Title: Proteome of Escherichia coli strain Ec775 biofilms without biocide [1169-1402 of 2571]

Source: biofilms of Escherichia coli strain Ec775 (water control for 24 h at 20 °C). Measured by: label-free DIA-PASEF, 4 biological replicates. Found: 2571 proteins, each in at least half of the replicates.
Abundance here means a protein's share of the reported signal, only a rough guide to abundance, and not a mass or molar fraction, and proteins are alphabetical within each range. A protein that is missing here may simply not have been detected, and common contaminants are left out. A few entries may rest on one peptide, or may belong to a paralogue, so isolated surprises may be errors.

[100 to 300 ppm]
gene,protein_id,protein_name
csqR,P32144,HTH-type transcriptional repressor CsqR
fdoH,P0AAJ5,Formate dehydrogenase-O iron-sulfur subunit
iscR,P0AGK8,HTH-type transcriptional regulator IscR
trhP,P76403,tRNA hydroxylation protein P

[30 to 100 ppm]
gene,accession,protein
aidB,P33224,Putative acyl-CoA dehydrogenase AidB
ais,P45565,Lipopolysaccharide core heptose(II)-phosphate phosphatase
alaA,P0A959,Glutamate-pyruvate aminotransferase AlaA
alsB,P39265,D-allose-binding periplasmic protein
apaH,P05637,Bis(5'-nucleosyl)-tetraphosphatase [symmetrical]
aphA,P0AE22,Class B acid phosphatase
appA,P07102,Phytase AppA
araF,P02924,L-arabinose-binding periplasmic protein
argP,P0A8S1,HTH-type transcriptional regulator ArgP
arnC,P77757,Undecaprenyl-phosphate 4-deoxy-4-formamido-L-arabinose transferase
aroL,P0A6E1,Shikimate kinase 2
artP,P0AAF6,Arginine transport ATP-binding protein ArtP
atpC,P0A6E6,ATP synthase epsilon chain
azoR,P41407,FMN-dependent NADH:quinone oxidoreductase
bcsF,P0ADJ5,Cellulose biosynthesis protein BcsF
bcsG,P37659,Cellulose biosynthesis protein BcsG
bcsQ,P0DP92,Cellulose biosynthesis protein BcsQ
bioD1,P13000,ATP-dependent dethiobiotin synthetase BioD 1
bluR,P75989,HTH-type transcriptional repressor BluR
bsmA,P39297,Lipoprotein BsmA
cadA,P0A9H3,Inducible lysine decarboxylase
cheW,P0A964,Chemotaxis protein CheW
citE,P0A9I1,Citrate lyase subunit beta
citF,P75726,Citrate lyase alpha chain
clpS,P0A8Q6,ATP-dependent Clp protease adapter protein ClpS
cnu,P64467,OriC-binding nucleoid-associated protein
coaA,P0A6I3,Pantothenate kinase
coaBC,P0ABQ0,Coenzyme A biosynthesis bifunctional protein CoaBC
cobB,P75960,NAD-dependent protein deacylase
csdA,Q46925,Cysteine desulfurase CsdA
csgF,P0AE98,Curli production assembly/transport component CsgF
cueO,P36649,Multicopper oxidase CueO
cutC,P67826,PF03932 family protein CutC
cydC,P23886,Glutathione/L-cysteine transport system ATP-binding/permease protein CydC
cysA,P16676,Sulfate/thiosulfate import ATP-binding protein CysA
cytR,P0ACN7,HTH-type transcriptional repressor CytR
dcd,P28248,dCTP deaminase
dgkA,P0ABN1,Diacylglycerol kinase
dhaM,P37349,"PEP-dependent dihydroxyacetone kinase, phosphoryl donor subunit DhaM"
dnaC,P0AEF0,Replicative helicase loader DnaC
dsbB,P0A6M2,Disulfide bond formation protein B
eco,P23827,Ecotin
elaA,P0AEH3,Protein ElaA
epd,P0A9B6,D-erythrose-4-phosphate dehydrogenase
evgA,P0ACZ4,DNA-binding transcriptional activator EvgA
exuR,P0ACL2,Exu regulon transcriptional regulator
fadJ,P77399,Fatty acid oxidation complex subunit alpha
fdhF,P07658,Formate dehydrogenase H
fliM,P06974,Flagellar motor switch protein FliM
fliN,P15070,Flagellar motor switch protein FliN
flk,P15286,Flagellar regulator flk
folX,P0AC19,Dihydroneopterin triphosphate 2'-epimerase
ftsP,P26648,Cell division protein FtsP
gadB,P69910,Glutamate decarboxylase beta
galE,P09147,UDP-glucose 4-epimerase
garL,P23522,5-keto-4-deoxy-D-glucarate aldolase
garR,P0ABQ2,2-hydroxy-3-oxopropionate reductase
glcG,P0AEQ1,Protein GlcG
glnD,P27249,Bifunctional uridylyltransferase/uridylyl-removing enzyme
glnG,P0AFB8,DNA-binding transcriptional regulator NtrC
glpB,P13033,Anaerobic glycerol-3-phosphate dehydrogenase subunit B
glxK,P77364,Glycerate 3-kinase
gntR,P0ACP5,HTH-type transcriptional regulator GntR
gpr,Q46851,L-glyceraldehyde 3-phosphate reductase
gutQ,P17115,Arabinose 5-phosphate isomerase GutQ
hemH,P23871,Ferrochelatase
hflD,P25746,High frequency lysogenization protein HflD
hisA,P10371,1-(5-phosphoribosyl)-5-[(5-phosphoribosylamino)methylideneamino] imidazole-4-carboxamide isomerase
hisB,P06987,Histidine biosynthesis bifunctional protein HisB
hisF,P60664,Imidazole glycerol phosphate synthase subunit HisF
hrpA,P43329,ATP-dependent RNA helicase HrpA
hycA,P0AEV4,Formate hydrogenlyase regulatory protein HycA
hypD,P24192,Hydrogenase maturation factor HypD
hypE,P24193,Carbamoyl dehydratase HypE
iaaA,P37595,Isoaspartyl peptidase
ibaG,P0A9W6,Acid stress protein IbaG
ilvA,P04968,L-threonine dehydratase biosynthetic IlvA
ilvD,P05791,Dihydroxy-acid dehydratase
ilvI,P00893,Acetolactate synthase isozyme 3 large subunit
iscA,P0AAC8,Iron-binding protein IscA
letB,P76272,Lipophilic envelope-spanning tunnel protein B
leuD,P30126,3-isopropylmalate dehydratase small subunit
livJ,P0AD96,Leu/Ile/Val-binding protein
lptF,P0AF98,Lipopolysaccharide export system permease protein LptF
lpxT,P76445,Lipid A 1-diphosphate synthase
malF,P02916,Maltose/maltodextrin transport system permease protein MalF
malQ,P15977,4-alpha-glucanotransferase
malY,P23256,Protein MalY
matP,P0A8N0,Macrodomain Ter protein
metB,P00935,Cystathionine gamma-synthase
metE,P25665,5-methyltetrahydropteroyltriglutamate--homocysteine methyltransferase
metL,P00562,Bifunctional aspartokinase/homoserine dehydrogenase 2
mglA,P0AAG8,Galactose/methyl galactoside import ATP-binding protein MglA
minC,P18196,Septum site-determining protein MinC
mltA,P0A935,Membrane-bound lytic murein transglycosylase A
mltB,P41052,Membrane-bound lytic murein transglycosylase B
moaD,P30748,Molybdopterin synthase sulfur carrier subunit
moeB,P12282,Molybdopterin-synthase adenylyltransferase
mqo,P33940,Malate:quinone oxidoreductase
mraZ,P22186,Transcriptional regulator MraZ
mrcA,P02918,Penicillin-binding protein 1A
msrB,P0A746,Peptide methionine sulfoxide reductase MsrB
msrP,P76342,Protein-methionine-sulfoxide reductase catalytic subunit MsrP
mukE,P22524,Chromosome partition protein MukE
murB,P08373,UDP-N-acetylenolpyruvoylglucosamine reductase
murF,P11880,UDP-N-acetylmuramoyl-tripeptide--D-alanyl-D-alanine ligase
murI,P22634,Glutamate racemase
mutM,P05523,Formamidopyrimidine-DNA glycosylase
nadR,P27278,Trifunctional NAD biosynthesis/regulator protein NadR
nagA,P0AF18,N-acetylglucosamine-6-phosphate deacetylase
nanA,P0A6L4,N-acetylneuraminate lyase
nanE,P0A761,Putative N-acetylmannosamine-6-phosphate 2-epimerase
napC,P0ABL5,Cytochrome c-type protein NapC
narL,P0AF28,Nitrate/nitrite response regulator protein NarL
nikA,P33590,Nickel-binding periplasmic protein
nlpE,P40710,Lipoprotein NlpE
nsrR,P0AF63,HTH-type transcriptional repressor NsrR
nudB,P0AFC0,Dihydroneopterin triphosphate diphosphatase
nudE,P45799,ADP compounds hydrolase NudE
oxyR,P0ACQ4,DNA-binding transcriptional dual regulator OxyR
parE,P20083,DNA topoisomerase 4 subunit B
pdxH,P0AFI7,Pyridoxine/pyridoxamine 5'-phosphate oxidase
pdxY,P77150,Pyridoxal kinase PdxY
pinQ,P77170,Serine recombinase PinQ
pncA,P21369,Nicotinamidase
potF,P31133,Putrescine-binding periplasmic protein PotF
prfA,P0A7I0,Peptide chain release factor RF1
prpB,P77541,2-methylisocitrate lyase
prpC,P31660,2-methylcitrate synthase
prpE,P77495,Propionate--CoA ligase
psiF,P0AFM4,Phosphate starvation-inducible protein PsiF
pstB,P0AAH0,Phosphate import ATP-binding protein PstB
pth,P0A7D1,Peptidyl-tRNA hydrolase
ptsP,P37177,Phosphoenolpyruvate-dependent phosphotransferase system
pxpC,P75745,5-oxoprolinase subunit C
queC,P77756,7-cyano-7-deazaguanine synthase
rbsK,P0A9J6,Ribokinase
rclA,P77212,Probable pyridine nucleotide-disulfide oxidoreductase RclA
rcsD,P39838,Phosphotransferase RcsD
rffG,P27830,"dTDP-glucose 4,6-dehydratase 2"
rffH,P61887,Glucose-1-phosphate thymidylyltransferase 2
ribA,P0A7I7,GTP cyclohydrolase-2
rihA,P41409,Pyrimidine-specific ribonucleoside hydrolase RihA
rimJ,P0A948,[Ribosomal protein uS5]-alanine N-acetyltransferase
rlmA,P36999,23S rRNA (guanine(745)-N(1))-methyltransferase
rluA,P0AA37,Dual-specificity RNA pseudouridine synthase RluA
rluF,P32684,Dual-specificity RNA pseudouridine synthase RluF
rnd,P09155,Ribonuclease D
rseA,P0AFX7,Anti-sigma-E factor RseA
rseP,P0AEH1,Regulator of sigma-E protease RseP
rsmD,P0ADX9,Ribosomal RNA small subunit methyltransferase D
rsmE,P0AGL7,Ribosomal RNA small subunit methyltransferase E
rssA,P0AFR0,NTE family protein RssA
rstA,P52108,Transcriptional regulatory protein RstA
ruvA,P0A809,Holliday junction branch migration complex subunit RuvA
sapA,Q47622,Probable ABC transporter periplasmic-binding protein SapA
sbp,P0AG78,Sulfate-binding protein
sdhD,P0AC44,Succinate dehydrogenase hydrophobic membrane anchor subunit
secE,P0AG96,Protein translocase subunit SecE
selA,P0A821,L-seryl-tRNA(Sec) selenium transferase
slt,P0AGC3,Soluble lytic murein transglycosylase
solA,P40874,N-methyl-L-tryptophan oxidase
speC,P21169,Constitutive ornithine decarboxylase
speE,P09158,Polyamine aminopropyltransferase
speG,P0A951,Spermidine N(1)-acetyltransferase
sseB,P0AFZ1,Protein SseB
sthA,P27306,Soluble pyridine nucleotide transhydrogenase
sufB,P77522,Iron-sulfur cluster assembly protein SufB
tar,P07017,Methyl-accepting chemotaxis protein II
tatB,P69425,Sec-independent protein translocase protein TatB
tatD,P27859,3'-5' ssDNA/RNA exonuclease TatD
thyA,P0A884,Thymidylate synthase
tmaR,P0A8M6,Pole-localizer protein TmaR
trkA,P0AGI8,Trk system potassium uptake protein TrkA
trmB,P0A8I5,tRNA (guanine-N(7)-)-methyltransferase
trpA,P0A877,Tryptophan synthase alpha chain
tyrR,P07604,HTH-type transcriptional regulatory protein TyrR
ubiI,P25535,2-octaprenylphenol hydroxylase
ung,P12295,Uracil-DNA glycosylase
waaF,P37692,Lipopolysaccharide heptosyltransferase 2
waaQ,P25742,Lipopolysaccharide heptosyltransferase 3
waaU,P27242,Putative lipopolysaccharide heptosyltransferase 4
wecB,P27828,UDP-N-acetylglucosamine 2-epimerase
wecC,P27829,UDP-N-acetyl-D-mannosamine dehydrogenase
yacL,P0A8E5,UPF0231 protein YacL
yafD,P0A8U2,UPF0294 protein YafD
yafJ,Q47147,Putative glutamine amidotransferase YafJ
yajL,Q46948,Protein/nucleic acid deglycase 3
ybcL,P77368,UPF0098 protein YbcL
ybdR,P77316,Uncharacterized zinc-type alcohol dehydrogenase-like protein YbdR
ybfA,P0AAU2,Uncharacterized protein YbfA
ybhK,P75767,Putative gluconeogenesis factor
ybiV,P75792,Sugar phosphatase YbiV
ybjL,P60869,Putative transport protein YbjL
ycbJ,P0AB03,Uncharacterized protein YcbJ
yciA,P0A8Z0,Acyl-CoA thioester hydrolase YciA
yciH,P08245,Uncharacterized protein YciH
ycjF,P0A8R7,UPF0283 membrane protein YcjF
ydfK,P76154,Cold shock protein YdfK
ydfZ,P64463,Putative selenoprotein YdfZ
ydhR,P0ACX3,Putative monooxygenase YdhR
yebE,P33218,Inner membrane protein YebE
yecA,P0AD05,Uncharacterized protein YecA
yecM,P52007,Protein YecM
yeiR,P33030,Zinc chaperone YeiR
yejM,P0AD27,Inner membrane protein YejM
yfiB,P07021,Putative lipoprotein YfiB
ygaC,P0AD53,Uncharacterized protein YgaC
ygdR,P65294,Uncharacterized lipoprotein YgdR
ygfF,P52037,Uncharacterized oxidoreductase YgfF
ygfK,Q46811,Putative oxidoreductase YgfK
ygjR,P42599,Uncharacterized oxidoreductase YgjR
yhaJ,P67660,Probable HTH-type transcriptional regulator YhaJ
yhdE,P25536,dTTP/UTP pyrophosphatase
yheS,P63389,Probable ATP-binding protein YheS
yhgF,P46837,Protein YhgF
yiaV,P37683,Inner membrane protein YiaV
yicS,Q2M7X4,Uncharacterized protein YicS
yidR,P31455,Uncharacterized protein YidR
yigB,P0ADP0,5-amino-6-(5-phospho-D-ribitylamino)uracil phosphatase YigB
yjiA,P24203,Zinc chaperone YjiA
yncE,P76116,Uncharacterized protein YncE
ynfB,P76170,UPF0482 protein YnfB
yoaB,P0AEB7,RutC family protein YoaB
yohF,P33368,Uncharacterized oxidoreductase YohF
yqhD,Q46856,NADPH-dependent aldehyde reductase YqhD
ysgA,P56262,Putative carboxymethylenebutenolidase
zapA,P0ADS2,Cell division protein ZapA
zapE,P64612,Cell division protein ZapE
zur,P0AC51,Zinc uptake regulation protein